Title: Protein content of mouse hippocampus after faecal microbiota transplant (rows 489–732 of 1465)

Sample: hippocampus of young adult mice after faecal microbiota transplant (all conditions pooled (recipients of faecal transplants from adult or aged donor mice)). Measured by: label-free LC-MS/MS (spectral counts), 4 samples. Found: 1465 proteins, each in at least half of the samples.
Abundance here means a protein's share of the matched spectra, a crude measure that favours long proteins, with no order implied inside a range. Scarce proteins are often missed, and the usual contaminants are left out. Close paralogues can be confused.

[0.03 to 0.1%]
* Alanine--tRNA ligase, cytoplasmic (Aars1) [Q8BGQ7]
* Abl interactor 1 (Abi1) [Q8CBW3]
* Abl interactor 2 (Abi2) [P62484]
* 3-ketoacyl-CoA thiolase, mitochondrial (Acaa2) [Q8BWT1]
* Acetyl-CoA acetyltransferase, cytosolic (Acat2) [Q8CAY6]
* Acyl-coenzyme A thioesterase 13 (Acot13) [Q9CQR4]
* Alpha-centractin (Actr1a) [P61164]
* Gamma-adducin (Add3) [Q9QYB5]
* Alcohol dehydrogenase class-3 (Adh5) [P28474]
* Adenosylhomocysteinase (Ahcy) [P50247]
* Activator of 90 kDa heat shock protein ATPase homolog 1 (Ahsa1) [Q8BK64]
* A-kinase anchor protein 5 (Akap5) [D3YVF0]
* Aldo-keto reductase family 1 member B1 (Akr1b1) [P45376]
* CD166 antigen (Alcam) [Q61490]
* Annexin A7 (Anxa7) [Q07076]
* AP-3 complex subunit beta-2 (Ap3b2) [Q9JME5]
* ADP-ribosylation factor GTPase-activating protein 1 (Arfgap1) [Q9EPJ9]
* Actin-related protein 2/3 complex subunit 3 (Arpc3) [Q9JM76]
* Atlastin-1 (Atl1) [Q8BH66]
* ATP synthase F(1) complex subunit delta, mitochondrial (Atp5f1d) [Q9D3D9]
* ATP synthase F(0) complex subunit e, mitochondrial (Atp5me) [Q06185]
* ATP synthase F(0) complex subunit g, mitochondrial (Atp5mg) [Q9CPQ8]
* V-type proton ATPase subunit D (Atp6v1d) [P57746]
* D-beta-hydroxybutyrate dehydrogenase, mitochondrial (Bdh1) [Q80XN0]
* 3'(2'),5'-bisphosphate nucleotidase 1 (Bpnt1) [Q9Z0S1]
* Basigin (Bsg) [P18572]
* Complement component 1 Q subcomponent-binding protein, mitochondrial (C1qbp) [O35658]
* Cell adhesion molecule 1 (Cadm1) [Q8R5M8]
* Cell adhesion molecule 4 (Cadm4) [Q8R464]
* Calretinin (Calb2) [Q08331]
* Calcium/calmodulin-dependent protein kinase type II subunit delta (Camk2d) [Q6PHZ2]
* Caskin-1 (Caskin1) [Q6P9K8]
* CD81 antigen (Cd81) [P35762]
* Cyclin-dependent kinase 5 (Cdk5) [P49615]
* CUGBP Elav-like family member 2 (Celf2) [Q9Z0H4]
* Cell cycle exit and neuronal differentiation protein 1 (Cend1) [Q9JKC6]
* Centromere protein V (Cenpv) [Q9CXS4]
* Cofilin-2 (Cfl2) [P45591]
* Clathrin light chain A (Clta) [O08585]
* Clathrin light chain B (Cltb) [Q6IRU5]
* UMP-CMP kinase (Cmpk1) [Q9DBP5]
* Cytosolic non-specific dipeptidase (Cndp2) [Q9D1A2]
* COP9 signalosome complex subunit 4 (Cops4) [O88544]
* Coronin-2B (Coro2b) [Q8BH44]
* Cytochrome c oxidase subunit 4 isoform 1, mitochondrial (Cox4i1) [P19783]
* Carboxypeptidase E (Cpe) [Q00493]
* Adapter molecule crk (Crk) [Q64010]
* Casein kinase II subunit alpha (Csnk2a1) [Q60737]
* Cystatin-C (Cst3) [P21460]
* Cathepsin B (Ctsb) [P10605]
* Cytochrome b5 type B (Cyb5b) [Q9CQX2]
* Aspartate--tRNA ligase, cytoplasmic (Dars1) [Q922B2]
* Dynactin subunit 1 (Dctn1) [O08788]
* N(G),N(G)-dimethylarginine dimethylaminohydrolase 1 (Ddah1) [Q9CWS0]
* ATP-dependent RNA helicase DDX1 (Ddx1) [Q91VR5]
* Disks large homolog 2 (Dlg2) [Q91XM9]
* DnaJ homolog subfamily C member 5 (Dnajc5) [P60904]
* Dynamin-3 (Dnm3) [Q8BZ98]
* A-type potassium channel modulatory protein DPP6 (Dpp6) [Q9Z218]
* Dual specificity protein phosphatase 3 (Dusp3) [Q9D7X3]
* Cytoplasmic dynein 1 light intermediate chain 1 (Dync1li1) [Q8R1Q8]
* Enoyl-CoA hydratase, mitochondrial (Echs1) [Q8BH95]
* Elongation factor 1-delta (Eef1d) [P57776]
* Eukaryotic translation initiation factor 4H (Eif4h) [Q9WUK2]
* Alpha-endosulfine (Ensa) [P60840]
* Epsin-1 (Epn1) [Q80VP1]
* Electron transfer flavoprotein subunit beta (Etfb) [Q9DCW4]
* Ezrin (Ezr) [P26040]
* Fatty acid-binding protein, heart (Fabp3) [P11404]
* Fatty acid-binding protein, brain (Fabp7) [P51880]
* RNA-binding protein FUS (Fus) [P56959]
* ARF GTPase-activating protein GIT1 (Git1) [Q68FF6]
* Gap junction alpha-1 protein (Gja1) [P23242]
* Glyoxalase domain-containing protein 4 (Glod4) [Q9CPV4]
* Guanine nucleotide-binding protein G(z) subunit alpha (Gnaz) [O70443]
* Guanine nucleotide-binding protein subunit beta-5 (Gnb5) [P62881]
* Growth factor receptor-bound protein 2 (Grb2) [Q60631]
* Glycogen synthase kinase-3 beta (Gsk3b) [Q9WV60]
* Histone H4 (H4c1) [P62806]
* Trifunctional enzyme subunit beta, mitochondrial (Hadhb) [Q99JY0]
* Hydroxyacylglutathione hydrolase, mitochondrial (Hagh) [Q99KB8]
* Haloacid dehalogenase-like hydrolase domain-containing protein 2 (Hdhd2) [Q3UGR5]
* Heterogeneous nuclear ribonucleoprotein M (Hnrnpm) [Q9D0E1]
* Homer protein homolog 1 (Homer1) [Q9Z2Y3]
* Heat shock-related 70 kDa protein 2 (Hspa2) [P17156]
* Isocitrate dehydrogenase [NADP] cytoplasmic (Idh1) [O88844]
* Inositol monophosphatase 1 (Impa1) [O55023]
* Inositol-trisphosphate 3-kinase A (Itpka) [Q8R071]
* BTB/POZ domain-containing protein KCTD12 (Kctd12) [Q6WVG3]
* Far upstream element-binding protein 2 (Khsrp) [Q3U0V1]
* Kinesin heavy chain isoform 5C (Kif5c) [P28738]
* Glutathione S-transferase LANCL1 (Lancl1) [O89112]
* LanC-like protein 2 (Lancl2) [Q9JJK2]
* Cytosol aminopeptidase (Lap3) [Q9CPY7]
* Galectin-related protein (Lgalsl) [Q8VED9]
* Lamin-B2 (Lmnb2) [P21619]
* Latexin (Lxn) [P70202]
* Myelin-associated glycoprotein (Mag) [P20917]
* Microtubule-associated protein 1 light chain 3 beta (Map1lc3b) [Q9CQV6]
* Microtubule-associated protein RP/EB family member 2 (Mapre2) [Q8R001]
* NADP-dependent malic enzyme (Me1) [P06801]
* Myelin-oligodendrocyte glycoprotein (Mog) [Q61885]
* Mitochondrial carrier homolog 2 (Mtch2) [Q791V5]
* NAD(P)H-hydrate epimerase (Naxe) [Q8K4Z3]
* Neural cell adhesion molecule 2 (Ncam2) [O35136]
* NADH dehydrogenase [ubiquinone] 1 alpha subcomplex subunit 5 (Ndufa5) [Q9CPP6]
* NADH dehydrogenase [ubiquinone] 1 alpha subcomplex subunit 6 (Ndufa6) [Q9CQZ5]
* NADH dehydrogenase [ubiquinone] 1 beta subcomplex subunit 1 (Ndufb1) [P0DN34]
* NADH dehydrogenase [ubiquinone] 1 beta subcomplex subunit 10 (Ndufb10) [Q9DCS9]
* NADH dehydrogenase [ubiquinone] 1 beta subcomplex subunit 4 (Ndufb4) [Q9CQC7]
* NADH dehydrogenase [ubiquinone] 1 beta subcomplex subunit 8, mitochondrial (Ndufb8) [Q9D6J5]
* NADH dehydrogenase [ubiquinone] 1 beta subcomplex subunit 9 (Ndufb9) [Q9CQJ8]
* NADH dehydrogenase [ubiquinone] iron-sulfur protein 5 (Ndufs5) [Q99LY9]
* NADH dehydrogenase [ubiquinone] iron-sulfur protein 6, mitochondrial (Ndufs6) [P52503]
* NADH dehydrogenase [ubiquinone] iron-sulfur protein 8, mitochondrial (Ndufs8) [Q8K3J1]
* Adaptin ear-binding coat-associated protein 1 (Necap1) [Q9CR95]
* Ubiquitin-like protein NEDD8 (Nedd8) [P29595]
* Neurofilament heavy polypeptide (Nefh) [P19246]
* Na(+)/H(+) exchange regulatory cofactor NHE-RF1 (Nherf1) [P70441]
* Protein NipSnap homolog 1 (Nipsnap1) [O55125]
* Nucleoside diphosphate kinase B (Nme2) [Q01768]
* Nucleophosmin (Npm1) [Q61937]
* Neuronal pentraxin-1 (Nptx1) [Q62443]
* NSFL1 cofactor p47 (Nsfl1c) [Q9CZ44]
* UDP-N-acetylglucosamine--peptide N-acetylglucosaminyltransferase 110 kDa subunit (Ogt) [Q8CGY8]
* Obg-like ATPase 1 (Ola1) [Q9CZ30]
* Oligodendrocyte-myelin glycoprotein (Omg) [Q63912]
* Protein disulfide-isomerase (P4hb) [P09103]
* Phosphofurin acidic cluster sorting protein 1 (Pacs1) [Q8K212]
* Platelet-activating factor acetylhydrolase IB subunit alpha2 (Pafah1b2) [Q61206]
* Bifunctional phosphoribosylaminoimidazole carboxylase/phosphoribosylaminoimidazole succinocarboxamide synthetase (Paics) [Q9DCL9]
* Serine/threonine-protein kinase PAK 1 (Pak1) [O88643]
* Paralemmin-1 (Palm) [Q9Z0P4]
* Poly(rC)-binding protein 2 (Pcbp2) [Q61990]
* Protein-L-isoaspartate(D-aspartate) O-methyltransferase (Pcmt1) [P23506]
* Programmed cell death 6-interacting protein (Pdcd6ip) [Q9WU78]
* Protein disulfide-isomerase A6 (Pdia6) [Q922R8]
* Phytanoyl-CoA hydroxylase-interacting protein-like (Phyhipl) [Q8BGT8]
* Peptidyl-prolyl cis-trans isomerase NIMA-interacting 1 (Pin1) [Q9QUR7]
* Phosphatidylinositol 5-phosphate 4-kinase type-2 beta (Pip4k2b) [Q80XI4]
* Phosphatidylinositol 4-phosphate 5-kinase type-1 gamma (Pip5k1c) [O70161]
* Phosphatidylinositol transfer protein alpha isoform (Pitpna) [P53810]
* Inorganic pyrophosphatase (Ppa1) [Q9D819]
* Protein phosphatase methylesterase 1 (Ppme1) [Q8BVQ5]
* Serine/threonine-protein phosphatase PP1-beta catalytic subunit (Ppp1cb) [P62141]
* Neurabin-2 (Ppp1r9b) [Q6R891]
* Serine/threonine-protein phosphatase 2A 55 kDa regulatory subunit B alpha isoform (Ppp2r2a) [Q6P1F6]
* Serine/threonine-protein phosphatase 2A 56 kDa regulatory subunit epsilon isoform (Ppp2r5e) [Q61151]
* Serine/threonine-protein phosphatase 5 (Ppp5c) [Q60676]
* Ribose-phosphate pyrophosphokinase 1 (Prps1) [Q9D7G0]
* Prosaposin (Psap) [Q61207]
* Proteasome subunit alpha type-2 (Psma2) [P49722]
* Proteasome subunit alpha type-3 (Psma3) [O70435]
* Proteasome subunit alpha type-4 (Psma4) [Q9R1P0]
* Proteasome subunit alpha type-5 (Psma5) [Q9Z2U1]
* Proteasome subunit alpha type-6 (Psma6) [Q9QUM9]
* Proteasome subunit beta type-1 (Psmb1) [O09061]
* 26S proteasome non-ATPase regulatory subunit 2 (Psmd2) [Q8VDM4]
* Serine/threonine-protein phosphatase 2A activator (Ptpa) [P58389]
* Receptor-type tyrosine-protein phosphatase S (Ptprs) [B0V2N1]
* Parvalbumin alpha (Pvalb) [P32848]
* Ras-related protein Rab-11B (Rab11b) [P46638]
* Ras-related protein Rab-6A (Rab6a) [P35279]
* Ras-related protein Ral-A (Rala) [P63321]
* Ran-specific GTPase-activating protein (Ranbp1) [P34022]
* Ras-related protein Rap-1A (Rap1a) [P62835]
* Ras-related protein Rap-2b (Rap2b) [P61226]
* RasGAP-activating-like protein 1 (Rasal1) [Q9Z268]
* RNA binding motif protein, X-linked-like-1 (Rbmxl1) [Q91VM5]
* 2-iminobutanoate/2-iminopropanoate deaminase (Rida) [P52760]
* Large ribosomal subunit protein uL11 (Rpl12) [P35979]
* Large ribosomal subunit protein uL10 (Rplp0) [P14869]
* Large ribosomal subunit protein P2 (Rplp2) [P99027]
* Small ribosomal subunit protein eS12 (Rps12) [P63323]
* Small ribosomal subunit protein uS5 (Rps2) [P25444]
* Ubiquitin-ribosomal protein eS31 fusion protein (Rps27a) [P62983]
* Small ribosomal subunit protein uS3 (Rps3) [P62908]
* Small ribosomal subunit protein eS1 (Rps3a) [P97351]
* Small ribosomal subunit protein eS4 (Rps4x) [P62702]
* Small ribosomal subunit protein eS8 (Rps8) [P62242]
* Small ribosomal subunit protein uS2 (Rpsa) [P14206]
* Protein RUFY3 (Rufy3) [Q9D394]
* Serine--tRNA ligase, cytoplasmic (Sars1) [P26638]
* Secretory carrier-associated membrane protein 1 (Scamp1) [Q8K021]
* Septin-9 (Septin9) [Q80UG5]
* SH3-containing GRB2-like protein 3-interacting protein 1 (Sgip1) [Q8VD37]
* Solute carrier family 2, facilitated glucose transporter member 3 (Slc2a3) [P32037]
* Sodium-driven chloride bicarbonate exchanger (Slc4a10) [Q5DTL9]
* Electrogenic sodium bicarbonate cotransporter 1 (Slc4a4) [O88343]
* Sodium- and chloride-dependent GABA transporter 1 (Slc6a1) [P31648]
* Stromal membrane-associated protein 1 (Smap1) [Q91VZ6]
* Synaptosomal-associated protein 47 (Snap47) [Q8R570]
* Small nuclear ribonucleoprotein Sm D3 (Snrpd3) [P62320]
* Sepiapterin reductase (Spr) [Q64105]
* Serine racemase (Srr) [Q9QZX7]
* Serine/arginine-rich splicing factor 3 (Srsf3) [P84104]
* Hsc70-interacting protein (St13) [Q99L47]
* Stathmin (Stmn1) [P54227]
* Serine-threonine kinase receptor-associated protein (Strap) [Q9Z1Z2]
* Synaptophysin (Syp) [Q62277]
* Transaldolase (Taldo1) [Q93092]
* TAR DNA-binding protein 43 (Tardbp) [Q921F2]
* Thimet oligopeptidase (Thop1) [Q8C1A5]
* Mitochondrial import inner membrane translocase subunit Tim9 (Timm9) [Q9WV98]
* Talin-2 (Tln2) [Q71LX4]
* Toll-interacting protein (Tollip) [Q9QZ06]
* TOM1-like protein 2 (Tom1l2) [Q5SRX1]
* Mitochondrial import receptor subunit TOM70 (Tomm70) [Q9CZW5]
* Tropomyosin alpha-1 chain (Tpm1) [P58771]
* Tubulin beta-2B chain (Tubb2b) [Q9CWF2]
* Thioredoxin-like protein 1 (Txnl1) [Q8CDN6]
* Ubiquitin-conjugating enzyme E2 D2 (Ube2d2) [P62838]
* Ubiquitin-conjugating enzyme E2 L3 (Ube2l3) [P68037]
* Ubiquitin-conjugating enzyme E2 variant 1 (Ube2v1) [Q9CZY3]
* UTP--glucose-1-phosphate uridylyltransferase (Ugp2) [Q91ZJ5]
* Vesicle-associated membrane protein-associated protein A (Vapa) [Q9WV55]
* Vesicle-associated membrane protein-associated protein B (Vapb) [Q9QY76]
* Versican core protein (Vcan) [Q62059]
* Vacuolar protein sorting-associated protein 29 (Vps29) [Q9QZ88]

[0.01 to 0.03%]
* Actin-related protein 3B (Actr3b) [Q641P0]
* AP-2 complex subunit sigma (Ap2s1) [P62743]
* AP-3 complex subunit delta-1 (Ap3d1) [O54774]
* MICOS complex subunit Mic19 (Chchd3) [Q9CRB9]
* Cytochrome c oxidase subunit 7A2, mitochondrial (Cox7a2) [P48771]
* Cysteine-rich protein 2 (Crip2) [Q9DCT8]
* Elongation factor 1-beta (Eef1b) [O70251]
* Ras GTPase-activating protein-binding protein 2 (G3bp2) [P97379]
* Guanine nucleotide-binding protein G(I)/G(S)/G(O) subunit gamma-2 (Gng2) [P63213]
* Neuronal membrane glycoprotein M6-b (Gpm6b) [P35803]
* Heat shock 70 kDa protein 1A (Hspa1a) [Q61696]
* IQ motif and SEC7 domain-containing protein 1 (Iqsec1) [Q8R0S2]
* MICOS complex subunit MIC13 (Micos13) [Q8R404]
* Mitochondrial pyruvate carrier 2 (Mpc2) [Q9D023]
* Myosin-9 (Myh9) [Q8VDD5]
* Myosin regulatory light chain 12B (Myl12b) [Q3THE2]
* Asparagine--tRNA ligase, cytoplasmic (Nars1) [Q8BP47]
* Protein NDRG3 (Ndrg3) [Q9QYF9]
* Proteasome subunit beta type-4 (Psmb4) [P99026]
* Prostaglandin E synthase 3 (Ptges3) [Q9R0Q7]
* Rho-related GTP-binding protein RhoB (Rhob) [P62746]
* RNA transcription, translation and transport factor protein (RTRAF) [Q9CQE8]
* Syntaxin-12 (Stx12) [Q9ER00]
* Twinfilin-1 (Twf1) [Q91YR1]
* Twinfilin-2 (Twf2) [Q9Z0P5]